== Homo sapiens HSP90AA4P, Putative heat shock protein HSP 90-alpha A4 ==

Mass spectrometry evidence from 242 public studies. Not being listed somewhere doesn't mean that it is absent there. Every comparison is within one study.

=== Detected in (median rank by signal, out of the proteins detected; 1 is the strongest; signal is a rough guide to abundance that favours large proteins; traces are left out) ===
  OV81.2 cells [#59 of 7200 (1 study)]
  neuroblastoma cells [#52 of 1600 (1 study)]
  HMC3 cells [#220 of 8200 (1 study)]
  OVCAR-3 cells [#240 of 7300 (1 study)]
  OV231 cells [#290 of 7200 (1 study)]
  C-33 A cells [#190 of 1400 (1 study)]
  SiHa cells [#200 of 1400 (1 study)]
  gingival crevicular fluid [#170 of 880 (1 study)]
  MFM223 and MDA-MB-231 cells [#660 of 6900 (1 study)]
  MAST109 cells [#900 of 8700 (1 study)]
  lung microvascular endothelial cells [#710 of 4600 (1 study)]
  Mast97 cells [#1100 of 8700 (1 study)]
  QBI-293 cells [#1000 of 7000 (1 study)]
  urinary bladder [#490 of 1600 (1 study)]
  KCNR cells [#1200 of 8700 (1 study)]
  medulloblastoma [#1100 of 7200 (1 study)]
  head and neck squamous cell carcinoma tumor [#1300 of 9200 (1 study)]
  trophectoderm-like cells [#1300 of 8600 (1 study)]
  U251 cells [#1300 of 6600 (2 studies, 190 to 2300)]
  CD8+ T cells [#860 of 2900 (1 study)]
  MV4-11 cells [#1300 of 7000 (4 studies, 69 to 5400)]
  MCF7 cells [#1400 of 7200 (9 studies, middle half 960 to 3900)]
  SW1463 cells [#1600 of 8600 (1 study)]
  neural stem cells [#1600 of 8400 (2 studies, 64 to 3000)]
  seminal plasma [#480 of 780 (1 study)]
  PANC-1 cells [#1500 of 7200 (4 studies, 95 to 3500)]
  MO3.13 cells [#730 of 1700 (1 study)]
  semen [#750 of 1800 (1 study)]
  H460 cells [#1500 of 6500 (1 study)]
  BxPC-3 cells [#810 of 1900 (2 studies, 88 to 1500)]
  H1792 cells [#1000 of 2900 (1 study)]
  KM12 cells [#1600 of 6700 (1 study)]
  iPSC-derived microglia [#1400 of 5000 (2 studies, 940 to 1900)]
  skin-derived mast cells [#1300 of 4100 (1 study)]
  EA.hy926 cells [#1800 of 7900 (2 studies, 1500 to 2100)]
  cerebral organoids [#1700 of 7200 (2 studies, 300 to 3200)]
  Flp-In 293 cells [#1900 of 7700 (1 study)]
  NCI-H292 cells [#1700 of 6000 (1 study)]
  aortic smooth muscle cells [#1700 of 5300 (1 study)]
  OCI cells [#1300 of 2900 (1 study)]
  umbilical vein endothelial cells [#1500 of 3900 (2 studies, 1300 to 1700)]
  DU145 cells [#1900 of 6200 (2 studies, 1700 to 2100)]
  myotubes [#1700 of 4800 (1 study)]
  MIA PaCa-2 cells [#2100 of 7000 (3 studies, 88 to 3500)]
  T cells [#1500 of 3700 (2 studies, 1000 to 2000)]
  monocytes [#1600 of 3900 (1 study)]
  iPSC-derived neural stem cells [#1000 of 1500 (1 study)]
  blood neutrophils [#1700 of 4200 (2 studies, 1500 to 1900)]
  SaOS-2 cells [#2200 of 7000 (1 study)]
  iPSC-derived neural stem cells (Homo sapiens with Zika virus) [#1000 of 1500 (1 study)]
  SEM cells [#2400 of 8100 (1 study)]
  A431 cells [#2400 of 8000 (2 studies, 2000 to 2800)]
  A2780 cells [#2300 of 7600 (2 studies, 1000 to 3600)]
  PEO1 cells [#2100 of 6300 (1 study)]
  iPSC-derived astrocytes [#2300 of 6900 (2 studies, 1800 to 2800)]
  monocyte-derived macrophages [#2200 of 6300 (2 studies, 2000 to 2400)]
  sperm [#1900 of 4500 (4 studies, 1000 to 3100)]
  BT-549 cells [#1800 of 4100 (2 studies, 990 to 2600)]
  uterine fluid [#1400 of 2400 (1 study)]
  liver [#2300 of 5900 (4 studies, 390 to 4200)]
  H1299 cells [#2600 of 7300 (3 studies, 140 to 4400)]
  SH-SY5Y cells [#2700 of 7800 (6 studies, 1200 to 6400)]
  ovarian carcinoma [#2000 of 4400 (1 study)]
  Huh1 cells [#2300 of 5900 (2 studies, 960 to 3700)]
  LM3 cells [#2300 of 5300 (1 study)]
  LP-1 cells [#2900 of 8100 (1 study)]
  HaCaT cells [#2200 of 4600 (2 studies, 240 to 4100)]
  leukemic stem/progenitor cells [#2900 of 7800 (1 study)]
  MM.1S cells [#2700 of 6900 (2 studies, 2400 to 3000)]
  K562 cells [#2700 of 7000 (12 studies, middle half 2200 to 3900)]
  HCT116 cells [#2500 of 5900 (10 studies, middle half 1900 to 2800)]
  colorectal cancer organoid cells [#1800 of 3000 (1 study)]
  WM-266-4 cells [#1700 of 2500 (1 study)]
  Jurkat cells [#2800 of 7100 (8 studies, middle half 2700 to 4900)]
  midbrain organoids [#1700 of 2500 (1 study)]
  induced neurons [#2500 of 5400 (2 studies, 290 to 4700)]
  SGBS preadipocytes [#1800 of 2600 (1 study)]
  HAP1 cells [#2900 of 7000 (5 studies, 1300 to 4500)]
  PC-3 and PC-3M cells [#1800 of 2600 (1 study)]
  U2OS cells [#2900 of 6600 (3 studies, 2500 to 6200)]
  SK-MEL-147 cells [#3200 of 8000 (1 study)]
  BE(2)-C cells [#2100 of 3500 (1 study)]
  U-87 MG cells [#2600 of 4900 (2 studies, 340 to 4900)]
  bone marrow plasma cells [#2400 of 3900 (1 study)]
  induced pluripotent stem cells [#3300 of 7700 (6 studies, 170 to 4600)]
  HEK293 cells [#3300 of 7700 (10 studies, middle half 1400 to 4800)]
  colon cancer cells [#3000 of 6100 (1 study)]
  A549 cells [#3400 of 8000 (6 studies, 2000 to 6200)]
  peripheral blood mononuclear cells [#3000 of 6100 (2 studies, 2500 to 3500)]
  ovarian tumor [#3700 of 8900 (1 study)]
  colorectal tumor [#3500 of 8000 (2 studies, 3100 to 4000)]
  sensorimotor cortex [#2200 of 3200 (1 study)]
  BLM cells [#3500 of 7700 (1 study)]
  peripheral blood leukemia cells [#3000 of 5600 (1 study)]
  THP-1 cells [#3100 of 6100 (2 studies, 2200 to 4100)]
  mobilized peripheral blood CD34+ cells [#3700 of 8300 (1 study)]
  Kasumi-1 cells [#2700 of 4200 (1 study)]
  adrenal gland [#3500 of 6900 (2 studies, 3000 to 3900)]
  BEAS-2B cells [#2800 of 4400 (2 studies, 650 to 4900)]
  lymphoma cell lines [#4000 of 9100 (1 study)]
  LPS141 cells [#3400 of 6600 (1 study)]
  NCI-H1975 cells [#3900 of 7900 (1 study)]
  HepG2 cells [#3800 of 7800 (9 studies, middle half 2900 to 4800)]
  HEK293T cells [#3700 of 7300 (9 studies, middle half 3400 to 4000)]
  intermediate monocytes [#2800 of 4100 (1 study)]
  NCI-H2030 cells [#3500 of 6200 (1 study)]
  THP-1 macrophages [#3400 of 5500 (2 studies, 3300 to 3400)]
  iPSC-derived neurons [#3900 of 7600 (2 studies, 3500 to 4400)]
  Hs 578T cells [#3400 of 5500 (1 study)]
  OPM-2 cells [#4100 of 8100 (1 study)]
  LNCaP cells [#3900 of 7400 (2 studies, 2200 to 5700)]
  fibroblasts [#4000 of 7600 (1 study)]
  placenta barrier model [#3900 of 7000 (1 study)]
  OVCAR-8 cells [#3700 of 6300 (2 studies, 3100 to 4400)]
  stem cell-derived cerebral organoids [#3500 of 5600 (1 study)]
  testis [#3600 of 5700 (1 study)]
  RKO cells [#4200 of 7400 (1 study)]
  breast [#3700 of 5900 (1 study)]
  HMy2.C1R cells [#4400 of 7700 (1 study)]
  germinal vesicle oocytes [#4000 of 6000 (1 study)]
  HT-1080 cells [#4800 of 8500 (2 studies, 3900 to 5800)]
  EGI-1 cells [#4000 of 5800 (1 study)]
  dermal microvascular endothelial cells [#4200 of 6500 (1 study)]
  SW620 cells [#4300 of 6500 (1 study)]
  2-cell embryo [#4100 of 6100 (1 study)]
  metastatic pancreatic ductal adenocarcinoma tumor [#4400 of 7000 (1 study)]
  SK-MEL-2 cells [#4300 of 6600 (1 study)]
  T-REx-293 cells [#5100 of 8900 (1 study)]
  A549-ACE2 cells [#4400 of 6300 (1 study)]
  OECM-1 cells [#4600 of 6700 (1 study)]
  MDA-MB-468 cells [#4700 of 6700 (1 study)]
  PC-3 cells [#4900 of 7500 (3 studies, 2200 to 5700)]
  CD4+ T cells [#5000 of 7700 (1 study)]
  OCI-Ly1 cells [#5100 of 7900 (1 study)]
  dermal fibroblasts [#5000 of 7500 (2 studies, 4400 to 5500)]
  HEK293 Flp-In cells [#5400 of 8400 (1 study)]
  GSC456 glioblastoma stem cells [#4900 of 7000 (1 study)]
  aortic endothelial cells [#5800 of 8600 (1 study)]
  lung endothelial cells [#5900 of 8500 (1 study)]
  DLD-1 cells [#6200 of 8900 (3 studies, 3700 to 6700)]
  NCI-H660 cells [#6600 of 9500 (1 study)]

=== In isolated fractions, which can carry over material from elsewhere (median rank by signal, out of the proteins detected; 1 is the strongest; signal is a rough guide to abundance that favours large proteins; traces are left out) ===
  T cells, extracellular vesicles [#41 of 560 (1 study)]
  P493-6 cells, membranes [#150 of 2700 (1 study)]
  H69AR cells, membranes [#98 of 830 (1 study)]
  NCCIT cells, membranes [#250 of 3400 (1 study)]
  Jurkat cells, extracellular vesicles [#200 of 1600 (1 study)]
  subventricular zone, extracellular matrix [#140 of 700 (1 study)]
  frontal cortex, extracellular matrix [#160 of 900 (1 study)]
  NCI-H358 cells in decellularized lung scaffold, extracellular matrix extract (Homo sapiens with Rattus norvegicus) [#720 of 3000 (1 study)]
  engineered vascular tissue, ECM-enriched extract (guanidine) [#2200 of 7800 (1 study)]

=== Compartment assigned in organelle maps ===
  cytosol [Flp-In 293 cells, HEK293 cells, SGBS preadipocytes]

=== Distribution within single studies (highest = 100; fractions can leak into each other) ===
  pleura cancer cell lines 100, haematopoietic and lymphoid cancer cell lines 97, biliary tract cancer cell lines 40, endometrium cancer cell lines 40, down to soft tissue cancer cell lines 27
  SH-4 cells 100, SK-MEL-1 cells 82, G-361 cells 67, A375 cells 64, down to SK-MEL-3 cells 45
  A431 cells 100, NCI-H2030 cells 58, Jurkat cells 50, LPS141 cells 47, down to NCI-H1975 cells 31
  fractions of neural stem cells: cytosol 100, whole 93, nucleus 19
  fractions of MDA-MB-231 cells: large extracellular vesicles 100, blebbisomes 21, motile vesicles 16, small extracellular vesicles 15

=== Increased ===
  MG132 vs DMSO in complete medium [human HEK293T cells]: 2.2-fold (n=4)
  MG132 vs DMSO in cysteine-free medium [human HEK293T cells]: 1.7-fold (n=4)
  iPSC 201B7 vs parental dermal fibroblasts [human induced pluripotent stem cells 201B7 vs human dermal fibroblasts HDF1388 in culture]: 2.4-fold (n=3)
  imatinib-resistant ImR vs parental K562, both drug-free [human K562 chronic myeloid leukemia cells and their imatinib-resistant derivative ImR]: 1.3-fold (n=4)
  lung tumor vs normal tumor-adjacent tissue [lung tissue of non-small cell lung cancer patients]: 1.6-fold (n=25)
  co-culture with neural progenitor cells vs spheroids alone [human MCF-7 breast cancer cells FACS-sorted from 3D spheroids]: 2-fold (n=4)
  long-term estrogen-deprived (LTED) vs parental, both serum-starved and unstimulated [human MCF7 breast cancer cells]: 2.3-fold (n=3)
  CREB knockdown vs control [human neuroblastoma cells]: 1.7-fold (n=3)

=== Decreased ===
  BRAF inhibitor-resistant vs sensitive A375 cells [human A375 melanoma cells]: quantified only in Sensitive (n=3)
  bleomycin (60 ug/mL, 72 h) vs DMSO control [human A549 lung adenocarcinoma cells]: 1.5-fold (n=5)
  YRDC knockdown vs control knockdown, both in high threonine medium [human GSC456 glioblastoma stem cells]: 1.5-fold (n=4)
  Ngn2-induced neurons (18 days) vs hiPSCs [human hiPSC-derived Ngn2-induced neurons vs human hiPSCs]: 5.3-fold (n=2)
  9 days of differentiation vs undifferentiated iPSCs [human iPSC-derived NGN2-induced glial-free excitatory neurons (igNeurons) differentiated from iPSCs]: 1.7-fold (n=3)
  day 7 of neuronal induction vs undifferentiated iPSCs [human iPSC-derived cells carrying doxycycline-inducible NGN2, cultured feeder-free]: 1.7-fold (n=3)
  day 17 of differentiation vs day 0 [human induced pluripotent stem cells differentiated into keratinocytes in culture]: 2.8-fold (n=5)
  talazoparib (50 nM, 48 h) vs DMSO [human MEL202 uveal melanoma cells with SF3B1 R625G mutation]: 1.3-fold (n=3)
  RMC-7977 (168 h) vs DMSO [human PANC-1 pancreatic cancer cells]: 1.7-fold (n=3)
  differentiated vs undifferentiated, wild type [human SH-SY5Y neuroblastoma cells]: 2.5-fold (n=3)
  FT671 vs DMSO, undifferentiated [human SH-SY5Y neuroblastoma cells]: 2-fold (n=3)
  differentiation for 10 days vs undifferentiated, wild type [human SH-SY5Y neuroblastoma cells]: 1.8-fold (n=3)
  leiomyosarcoma vs undifferentiated pleomorphic sarcoma [formalin-fixed paraffin-embedded soft tissue sarcoma tumours from patients]: 2-fold (n=10)
  DOT1L inhibitor plus EZH2 inhibitor vs DMSO [human SU-DHL-6 diffuse large B cell lymphoma cells]: 1.8-fold (n=4)
  PMA-differentiated M0 macrophages vs undifferentiated THP-1 monocytes [PMA-differentiated human THP-1 macrophages vs human THP-1 cells]: 2-fold (n=3)
  prostratin vs untreated [human U1 promonocytic cells latently infected with HIV-1]: 1.5-fold (n=3)
  TBXT-inhibiting DARPin D4 vs control DARPin E3_5, both with IGFBP3 knockout [human UM-Chor1 chordoma cells expressing Cas9]: 4-fold (n=3)

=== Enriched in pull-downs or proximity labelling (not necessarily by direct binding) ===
  FLAG-USP19 pull-down vs FLAG-MXRA8 pull-down [anti-FLAG pull-downs from human HEK293T cells]: quantified only in USP19 bait (n=4)

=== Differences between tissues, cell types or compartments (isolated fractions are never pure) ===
  density fraction 4 (endo-lysosomal-enriched EVs) vs fraction 1 (plasma membrane-enriched EVs) [extracellular vesicles isolated by density gradient from postmortem brain tissue of individuals with Alzheimer's disease]: 2.5-fold higher (n=8)
  density fraction 8 vs fraction 1 [extracellular vesicles isolated by density gradient from postmortem brain tissue of individuals with Alzheimer's disease]: 5-fold higher (n=5)
  nucleus vs whole cell input [human neural stem cells]: 4.5-fold lower (n=4)
  nucleus vs cytosol [human neural stem cells]: 5-fold lower (n=4)